Title: CAALFM_C101930WA AMP-activated protein kinase glycogen-binding domain-containing protein in Candida albicans [A0A1D8PCL8]

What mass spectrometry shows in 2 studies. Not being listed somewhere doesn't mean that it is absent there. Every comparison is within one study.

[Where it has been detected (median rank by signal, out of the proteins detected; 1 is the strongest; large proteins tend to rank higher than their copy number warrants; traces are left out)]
• cultured cells  #2000 of 3600 (1 study)

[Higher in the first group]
• gid5 deletion vs wild type, in Candida albicans cells: 3.8-fold (n=3)
• gid4 deletion vs wild type, before copper stress, in Candida albicans cells: 3.1-fold (n=3)
• gid4 deletion vs wild type, 15 min copper stress, in Candida albicans cells: 2-fold (n=3)